# Methionine aminopeptidase 2 (map-2) in Caenorhabditis elegans

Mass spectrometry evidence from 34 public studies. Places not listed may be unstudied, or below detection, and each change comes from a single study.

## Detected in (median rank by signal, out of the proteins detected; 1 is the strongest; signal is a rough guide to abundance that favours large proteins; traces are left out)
* whole body — #520 of 5100 (9 studies, middle half 410 to 640)
* whole animal — #510 of 4300 (5 studies, 290 to 960)
* L4 larva — #520 of 3800 (2 studies, 460 to 580)
* gonad — #420 of 2500 (1 study)
* embryo — #370 of 1900 (1 study)
* whole organism — #630 of 3800 (7 studies, 120 to 950)
* young adult — #580 of 3000 (4 studies, 320 to 1900)
* dauer larva — #650 of 3100 (1 study)
* larva — #840 of 3300 (1 study)
* germline — #400 of 720 (1 study)
* adult worm — #690 of 2100 (1 study)
* gravid adult — #1100 of 3400 (1 study)
* whole worm — #730 of 1400 (1 study)
* intestine — #1100 of 2100 (1 study)

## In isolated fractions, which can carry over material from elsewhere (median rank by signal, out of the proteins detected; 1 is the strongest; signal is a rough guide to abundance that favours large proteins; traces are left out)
* whole animal, insoluble fraction — #590 of 3900 (1 study)
* whole-animal lysate, soluble fraction — #660 of 4000 (1 study)
* whole animal, polysomes — #720 of 2900 (1 study)
* whole-animal lysate, insoluble fraction — #700 of 2700 (1 study)
* L4 larva, mitochondria — #1200 of 5900 (1 study)

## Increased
* added Sip1 vs no added chaperone — insoluble fraction of lysate from non-synchronized hsp-17 deletion Caenorhabditis elegans heated at 37 °C — 2.3× (n=4)

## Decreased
* adult day 5 vs adult day 1 — single whole adult Caenorhabditis elegans worms — 2.1× (n=11)
* L3 larvae (exiting dauer) vs dauer larvae — whole daf-2(e1370) mutant Caenorhabditis elegans larvae — 1.6× (n=3)
* day 6 vs day 0, wild type — insoluble protein aggregates from Caenorhabditis elegans — 2.3× (n=3)
* day 15 vs day 1 of adulthood, wild type — whole adult C. elegans worms — 1.8× (n=4)

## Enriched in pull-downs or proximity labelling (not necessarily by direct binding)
* Sip1 pull-down vs pre-immune serum control, at 37 °C — antiserum co-immunoprecipitations from lysate of mixed-stage Caenorhabditis elegans worms — 3.7× (n=3)
* Hsp16.2 pull-down vs pre-immune serum control, at 37 °C — antiserum co-immunoprecipitations from lysate of mixed-stage Caenorhabditis elegans worms — 3.2× (n=3)

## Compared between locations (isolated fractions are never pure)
* gonad vs intestine, single-worm tissue — Caenorhabditis elegans — 5× higher (n=6)
* gonad vs intestine, tissue pooled from five worms — Caenorhabditis elegans — 2.3× higher (n=4)
* gonad vs intestine — Caenorhabditis elegans — 15× higher (n=3)